Ppil2 (Peptidylprolyl isomerase like 2) in Rattus norvegicus [Q5RKH8]

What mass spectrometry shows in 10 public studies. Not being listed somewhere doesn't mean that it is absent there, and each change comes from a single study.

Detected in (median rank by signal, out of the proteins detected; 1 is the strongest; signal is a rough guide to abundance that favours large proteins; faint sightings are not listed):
thymus — rank 1600 of 3800 (1 study)
INS-1 cells — rank 2200 of 5000 (1 study)
heart primordium — rank 3600 of 7200 (1 study)
Sertoli cells — rank 3000 of 4400 (1 study)
INS-1E cells — rank 4600 of 10000 (1 study)
primitive heart tube — rank 4100 of 7100 (1 study)
cultured neuronal cells — rank 4000 of 6300 (1 study)
NR8383 cells — rank 3900 of 6000 (1 study)
neurointermediate lobe of pituitary — rank 4600 of 7300 (2 studies, 4400 to 4800)

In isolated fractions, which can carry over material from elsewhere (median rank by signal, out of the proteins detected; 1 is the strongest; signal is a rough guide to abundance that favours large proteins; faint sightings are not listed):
INS-1E cells, nucleus — rank 2600 of 9300 (1 study)

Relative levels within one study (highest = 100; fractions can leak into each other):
fractions of INS-1E cells: nucleus 100, membranes 55, whole 36, cytoplasm 17

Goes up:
7-day myotubes vs undifferentiated myoblasts, in membrane-enriched fraction of rat L6 myoblast cell line differentiated into myotubes: 1.5-fold (n=3)

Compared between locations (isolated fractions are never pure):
cytoplasm vs total lysate, in Rattus norvegicus INS-1E cells: 2.5-fold lower (n=3)
nucleus vs total lysate, in Rattus norvegicus INS-1E cells: 2.7-fold higher (n=3)